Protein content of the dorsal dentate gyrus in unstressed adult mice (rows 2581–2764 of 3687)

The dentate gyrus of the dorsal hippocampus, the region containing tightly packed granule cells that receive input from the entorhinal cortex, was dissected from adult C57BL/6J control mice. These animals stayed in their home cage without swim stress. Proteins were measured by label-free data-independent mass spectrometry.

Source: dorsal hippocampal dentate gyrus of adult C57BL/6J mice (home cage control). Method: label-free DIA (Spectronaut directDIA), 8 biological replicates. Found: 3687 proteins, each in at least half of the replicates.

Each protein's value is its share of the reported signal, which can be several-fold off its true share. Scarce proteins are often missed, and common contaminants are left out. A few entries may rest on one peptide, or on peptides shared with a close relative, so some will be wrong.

| rank | gene | protein | share (ppm) | found in |
| --- | --- | --- | --- | --- |
| 2581 | Dnajc7 | DnaJ homolog subfamily C member 7 | 24 | 8/8 |
| 2582 | Slc9a1 | Sodium/hydrogen exchanger 1 | 24 | 8/8 |
| 2583 | Cfap36 | Cilia- and flagella-associated protein 36 | 24 | 8/8 |
| 2584 | Macrod2 | ADP-ribose glycohydrolase MACROD2 | 24 | 8/8 |
| 2585 | Rapgefl1 | Rap guanine nucleotide exchange factor-like 1 | 24 | 8/8 |
| 2586 | Vac14 | Protein VAC14 homolog | 24 | 8/8 |
| 2587 | Nudt5 | ADP-sugar pyrophosphatase | 24 | 8/8 |
| 2588 | Ctps1 | CTP synthase 1 | 24 | 8/8 |
| 2589 | Snf8 | Vacuolar-sorting protein SNF8 | 24 | 8/8 |
| 2590 | Stk32c | Serine/threonine-protein kinase 32C | 24 | 8/8 |
| 2591 | Ppp2r5b | Serine/threonine-protein phosphatase 2A 56 kDa regulatory subunit beta isoform | 24 | 8/8 |
| 2592 | Ccar1 | Cell division cycle and apoptosis regulator protein 1 | 24 | 8/8 |
| 2593 | Ddn | Dendrin | 24 | 8/8 |
| 2594 | Adcy5 | Adenylate cyclase type 5 | 24 | 8/8 |
| 2595 | Cnr1 | Cannabinoid receptor 1 | 24 | 8/8 |
| 2596 | F3 | Tissue factor | 24 | 8/8 |
| 2597 | Rnf11 | RING finger protein 11 | 24 | 8/8 |
| 2598 | Serinc1 | Serine incorporator 1 | 24 | 8/8 |
| 2599 | Ube2d1 | Ubiquitin-conjugating enzyme E2 D1 | 24 | 8/8 |
| 2600 | Rnf126 | E3 ubiquitin-protein ligase RNF126 | 24 | 8/8 |
| 2601 | Lyrm4 | LYR motif-containing protein 4 | 24 | 8/8 |
| 2602 | Isoc1 | Isochorismatase domain-containing protein 1 | 24 | 8/8 |
| 2603 | Ppp4r4 | Serine/threonine-protein phosphatase 4 regulatory subunit 4 | 24 | 8/8 |
| 2604 | Slirp | SRA stem-loop-interacting RNA-binding protein, mitochondrial | 24 | 7/8 |
| 2605 | Ttc9 | Tetratricopeptide repeat protein 9A | 24 | 8/8 |
| 2606 | Gltp | Glycolipid transfer protein | 24 | 8/8 |
| 2607 | Tenm2 | Teneurin-2 | 24 | 8/8 |
| 2608 | Arfgef3 | Brefeldin A-inhibited guanine nucleotide-exchange protein 3 | 23 | 8/8 |
| 2609 | Ccz1 | Vacuolar fusion protein CCZ1 homolog | 23 | 8/8 |
| 2610 | Bcl2l1 | Bcl-2-like protein 1 | 23 | 8/8 |
| 2611 | Cars1 | Cysteine--tRNA ligase, cytoplasmic | 23 | 8/8 |
| 2612 | Ptpra | Receptor-type tyrosine-protein phosphatase alpha | 23 | 8/8 |
| 2613 | Bcs1l | Mitochondrial chaperone BCS1 | 23 | 8/8 |
| 2614 | Usp15 | Ubiquitin carboxyl-terminal hydrolase 15 | 23 | 8/8 |
| 2615 | Ccdc22 | Coiled-coil domain-containing protein 22 | 23 | 8/8 |
| 2616 | Stx8 | Syntaxin-8 | 23 | 8/8 |
| 2617 | Fhl2 | Four and a half LIM domains protein 2 | 23 | 8/8 |
| 2618 | Ptn | Pleiotrophin | 23 | 8/8 |
| 2619 | Cdk14 | Cyclin-dependent kinase 14 | 23 | 8/8 |
| 2620 | Ubqln4 | Ubiquilin-4 | 23 | 8/8 |
| 2621 | Abl2 | Tyrosine-protein kinase ABL2 | 23 | 8/8 |
| 2622 | Erh | Enhancer of rudimentary homolog | 23 | 8/8 |
| 2623 | Cmtm5 | CKLF-like MARVEL transmembrane domain-containing protein 5 | 23 | 8/8 |
| 2624 | Rras | Ras-related protein R-Ras | 23 | 8/8 |
| 2625 | Stk24 | Serine/threonine-protein kinase 24 | 23 | 8/8 |
| 2626 | Cpne2 | Copine-2 | 23 | 8/8 |
| 2627 | Ctsa | Lysosomal protective protein | 23 | 8/8 |
| 2628 | Thrsp | Thyroid hormone-inducible hepatic protein | 23 | 8/8 |
| 2629 | Emb | Embigin | 23 | 8/8 |
| 2630 | Stx16 | Syntaxin-16 | 23 | 8/8 |
| 2631 | Tbca | Tubulin-specific chaperone A | 23 | 8/8 |
| 2632 | Nucb1 | Nucleobindin-1 | 23 | 8/8 |
| 2633 | Cirbp | Cold-inducible RNA-binding protein | 23 | 8/8 |
| 2634 | Map7d2 | MAP7 domain-containing protein 2 | 23 | 8/8 |
| 2635 | Myg1 | MYG1 exonuclease | 23 | 8/8 |
| 2636 | Stk38l | Serine/threonine-protein kinase 38-like | 23 | 8/8 |
| 2637 | Lsm12 | Protein LSM12 | 23 | 7/8 |
| 2638 | Kif3a | Kinesin-like protein KIF3A | 23 | 8/8 |
| 2639 | Rgs20 | Regulator of G-protein signaling 20 | 23 | 8/8 |
| 2640 | Galk2 | N-acetylgalactosamine kinase | 23 | 8/8 |
| 2641 | Kcnj3 | G protein-activated inward rectifier potassium channel 1 | 23 | 8/8 |
| 2642 | Cbx5 | Chromobox protein homolog 5 | 23 | 8/8 |
| 2643 | Sephs1 | Selenide, water dikinase 1 | 22 | 8/8 |
| 2644 | Nol3 | Nucleolar protein 3 | 22 | 8/8 |
| 2645 | Calcoco1 | Calcium-binding and coiled-coil domain-containing protein 1 | 22 | 8/8 |
| 2646 | Itfg1 | T-cell immunomodulatory protein | 22 | 8/8 |
| 2647 | Iba57 | Iron-sulfur cluster assembly factor IBA57, mitochondrial | 22 | 8/8 |
| 2648 | Taok2 | Serine/threonine-protein kinase TAO2 | 22 | 8/8 |
| 2649 | Atg4b | Cysteine protease ATG4B | 22 | 8/8 |
| 2650 | Mydgf | Myeloid-derived growth factor | 22 | 8/8 |
| 2651 | Ppp1r2 | Protein phosphatase inhibitor 2 | 22 | 8/8 |
| 2652 | Mrpl23 | Large ribosomal subunit protein uL23m | 22 | 8/8 |
| 2653 | Nhsl2 | NHS-like protein 2 | 22 | 8/8 |
| 2654 | Prx | Periaxin | 22 | 6/8 |
| 2655 | Cpox | Oxygen-dependent coproporphyrinogen-III oxidase, mitochondrial | 22 | 8/8 |
| 2656 | Plekhg5 | Pleckstrin homology domain-containing family G member 5 | 22 | 8/8 |
| 2657 | Lrrtm4 | Leucine-rich repeat transmembrane neuronal protein 4 | 22 | 8/8 |
| 2658 | Rab24 | Ras-related protein Rab-24 | 22 | 6/8 |
| 2659 | Abhd10 | Palmitoyl-protein thioesterase ABHD10, mitochondrial | 22 | 8/8 |
| 2660 | Psme2 | Proteasome activator complex subunit 2 | 22 | 8/8 |
| 2661 | Clstn1 | Calsyntenin-1 | 22 | 8/8 |
| 2662 | Lzts3 | Leucine zipper putative tumor suppressor 3 | 22 | 8/8 |
| 2663 | Rcc1 | Regulator of chromosome condensation | 22 | 8/8 |
| 2664 | Bcr | Breakpoint cluster region protein | 22 | 8/8 |
| 2665 | Pex14 | Peroxisomal membrane protein PEX14 | 22 | 7/8 |
| 2666 | Vkorc1l1 | Vitamin K epoxide reductase complex subunit 1-like protein 1 | 22 | 8/8 |
| 2667 | Ephb2 | Ephrin type-B receptor 2 | 22 | 8/8 |
| 2668 | Arhgef12 | Rho guanine nucleotide exchange factor 12 | 22 | 8/8 |
| 2669 | Trappc11 | Trafficking protein particle complex subunit 11 | 22 | 8/8 |
| 2670 | Mri1 | Methylthioribose-1-phosphate isomerase | 22 | 8/8 |
| 2671 | Wdr41 | WD repeat-containing protein 41 | 22 | 8/8 |
| 2672 | Tm9sf2 | Transmembrane 9 superfamily member 2 | 22 | 8/8 |
| 2673 | Uba6 | Ubiquitin-like modifier-activating enzyme 6 | 22 | 8/8 |
| 2674 | Sec61a1 | Protein transport protein Sec61 subunit alpha isoform 1 | 22 | 8/8 |
| 2675 | Armc6 | Armadillo repeat-containing protein 6 | 22 | 8/8 |
| 2676 | Nt5m | 5'(3')-deoxyribonucleotidase, mitochondrial | 22 | 8/8 |
| 2677 | Rbbp4 | Histone-binding protein RBBP4 | 22 | 8/8 |
| 2678 | Seh1l | Nucleoporin SEH1 | 22 | 8/8 |
| 2679 | Mettl26 | Methyltransferase-like 26 | 22 | 8/8 |
| 2680 | Specc1 | Cytospin-B | 22 | 8/8 |
| 2681 | U2af1 | Splicing factor U2AF 35 kDa subunit | 22 | 8/8 |
| 2682 | Bckdha | 2-oxoisovalerate dehydrogenase subunit alpha, mitochondrial | 22 | 8/8 |
| 2683 | Tgm2 | Protein-glutamine gamma-glutamyltransferase 2 | 22 | 8/8 |
| 2684 | Ntng1 | Netrin-G1 | 22 | 8/8 |
| 2685 | Cul4a | Cullin-4A | 22 | 8/8 |
| 2686 | Mrpl18 | Large ribosomal subunit protein uL18m | 22 | 8/8 |
| 2687 | Abcb8 | Mitochondrial potassium channel ATP-binding subunit | 22 | 8/8 |
| 2688 | Tcea1 | Transcription elongation factor A protein 1 | 22 | 8/8 |
| 2689 | Sypl1 | Synaptophysin-like protein 1 | 22 | 8/8 |
| 2690 | Cdc5l | Cell division cycle 5-like protein | 22 | 8/8 |
| 2691 | Usp47 | Ubiquitin carboxyl-terminal hydrolase 47 | 21 | 8/8 |
| 2692 | Bpgm | Bisphosphoglycerate mutase | 21 | 8/8 |
| 2693 | Fam234b | Protein FAM234B | 21 | 8/8 |
| 2694 | Nrbp2 | Nuclear receptor-binding protein 2 | 21 | 8/8 |
| 2695 | Shmt2 | Serine hydroxymethyltransferase, mitochondrial | 21 | 8/8 |
| 2696 | Gaa | Lysosomal alpha-glucosidase | 21 | 8/8 |
| 2697 | Coq6 | Ubiquinone biosynthesis monooxygenase COQ6, mitochondrial | 21 | 8/8 |
| 2698 | Dsp | Desmoplakin | 21 | 8/8 |
| 2699 | Vps36 | Vacuolar protein-sorting-associated protein 36 | 21 | 8/8 |
| 2700 | Rpl29 | Large ribosomal subunit protein eL29 | 21 | 8/8 |
| 2701 | Blvrb | Flavin reductase (NADPH) | 21 | 8/8 |
| 2702 | Ppp2r2d | Serine/threonine-protein phosphatase 2A 55 kDa regulatory subunit B delta isoform | 21 | 8/8 |
| 2703 | Pik3r2 | Phosphatidylinositol 3-kinase regulatory subunit beta | 21 | 8/8 |
| 2704 | Ubtf | Nucleolar transcription factor 1 | 21 | 8/8 |
| 2705 | Snapin | SNARE-associated protein Snapin | 21 | 8/8 |
| 2706 | Tbc1d13 | TBC1 domain family member 13 | 21 | 8/8 |
| 2707 | Poldip3 | Polymerase delta-interacting protein 3 | 21 | 8/8 |
| 2708 | Rbmxl1 | RNA binding motif protein, X-linked-like-1 | 21 | 8/8 |
| 2709 | Cd82 | CD82 antigen | 21 | 8/8 |
| 2710 | Slc25a20 | Mitochondrial carnitine/acylcarnitine carrier protein | 21 | 8/8 |
| 2711 | Lpcat1 | Lysophosphatidylcholine acyltransferase 1 | 21 | 8/8 |
| 2712 | Dguok | Deoxyguanosine kinase, mitochondrial | 21 | 8/8 |
| 2713 | Hace1 | E3 ubiquitin-protein ligase HACE1 | 21 | 8/8 |
| 2714 | Mta2 | Metastasis-associated protein MTA2 | 21 | 8/8 |
| 2715 | Iglon5 | IgLON family member 5 | 21 | 7/8 |
| 2716 | Jph4 | Junctophilin-4 | 21 | 8/8 |
| 2717 | Ccdc47 | PAT complex subunit CCDC47 | 21 | 8/8 |
| 2718 | Eps15 | Epidermal growth factor receptor substrate 15 | 21 | 8/8 |
| 2719 | Ndel1 | Nuclear distribution protein nudE-like 1 | 21 | 8/8 |
| 2720 | Dglucy | D-glutamate cyclase, mitochondrial | 21 | 8/8 |
| 2721 | Uap1l1 | UDP-N-acetylhexosamine pyrophosphorylase-like protein 1 | 21 | 8/8 |
| 2722 | Cdc42bpa | Serine/threonine-protein kinase MRCK alpha | 21 | 8/8 |
| 2723 | Smarca2 | SWI/SNF-related matrix-associated actin-dependent regulator of chromatin subfamily A member 2 | 21 | 8/8 |
| 2724 | Dab2ip | Disabled homolog 2-interacting protein | 21 | 8/8 |
| 2725 | Cacna1b | Voltage-dependent N-type calcium channel subunit alpha-1B | 21 | 8/8 |
| 2726 | Vps37b | Vacuolar protein sorting-associated protein 37B | 21 | 8/8 |
| 2727 | Iqsec3 | IQ motif and SEC7 domain-containing protein 3 | 21 | 8/8 |
| 2728 | Ubxn1 | UBX domain-containing protein 1 | 21 | 8/8 |
| 2729 | Tbcd | Tubulin-specific chaperone D | 21 | 8/8 |
| 2730 | Clpb | Mitochondrial disaggregase | 21 | 8/8 |
| 2731 | Kifbp | KIF-binding protein | 21 | 8/8 |
| 2732 | Gpt2 | Alanine aminotransferase 2 | 21 | 8/8 |
| 2733 | Scrg1 | Scrapie-responsive protein 1 | 21 | 7/8 |
| 2734 | Gstk1 | Glutathione S-transferase kappa 1 | 21 | 8/8 |
| 2735 | Acaca | Acetyl-CoA carboxylase 1 | 21 | 8/8 |
| 2736 | Lman1 | Protein ERGIC-53 | 21 | 8/8 |
| 2737 | Camk1 | Calcium/calmodulin-dependent protein kinase type 1 | 20 | 8/8 |
| 2738 | Gba2 | Non-lysosomal glucosylceramidase | 20 | 8/8 |
| 2739 | Fdxr | NADPH:adrenodoxin oxidoreductase, mitochondrial | 20 | 8/8 |
| 2740 | Pgs1 | CDP-diacylglycerol--glycerol-3-phosphate 3-phosphatidyltransferase, mitochondrial | 20 | 8/8 |
| 2741 | Adck1 | AarF domain-containing protein kinase 1 | 20 | 8/8 |
| 2742 | Gsdme | Gasdermin-E | 20 | 8/8 |
| 2743 | Rgs10 | Regulator of G-protein signaling 10 | 20 | 8/8 |
| 2744 | Apba1 | Amyloid-beta A4 precursor protein-binding family A member 1 | 20 | 8/8 |
| 2745 | Hsdl2 | Hydroxysteroid dehydrogenase-like protein 2 | 20 | 8/8 |
| 2746 | Hdac6 | Protein deacetylase HDAC6 | 20 | 8/8 |
| 2747 | Metap2 | Methionine aminopeptidase 2 | 20 | 8/8 |
| 2748 | Mapk8ip3 | C-Jun-amino-terminal kinase-interacting protein 3 | 20 | 8/8 |
| 2749 | Hcn2 | Potassium/sodium hyperpolarization-activated cyclic nucleotide-gated channel 2 | 20 | 8/8 |
| 2750 | Srp14 | Signal recognition particle 14 kDa protein | 20 | 8/8 |
| 2751 | Serpine2 | Glia-derived nexin | 20 | 8/8 |
| 2752 | Ybx1 | Y-box-binding protein 1 | 20 | 8/8 |
| 2753 | Xpnpep3 | Xaa-Pro aminopeptidase 3 | 20 | 8/8 |
| 2754 | Dip2b | Disco-interacting protein 2 homolog B | 20 | 8/8 |
| 2755 | Rnf214 | RING finger protein 214 | 20 | 8/8 |
| 2756 | Lars2 | Probable leucine--tRNA ligase, mitochondrial | 20 | 8/8 |
| 2757 | Cldn10 | Claudin-10 | 20 | 8/8 |
| 2758 | Pnpt1 | Polyribonucleotide nucleotidyltransferase 1, mitochondrial | 20 | 8/8 |
| 2759 | Akr1b8 | Aldose reductase-related protein 2 | 20 | 7/8 |
| 2760 | Copg2 | Coatomer subunit gamma-2 | 20 | 8/8 |
| 2761 | Matk | Megakaryocyte-associated tyrosine-protein kinase | 20 | 8/8 |
| 2762 | Adgrb2 | Adhesion G protein-coupled receptor B2 | 20 | 8/8 |
| 2763 | Pip4p1 | Type 1 phosphatidylinositol 4,5-bisphosphate 4-phosphatase | 20 | 8/8 |
| 2764 | Nlgn4l | Neuroligin 4-like | 20 | 8/8 |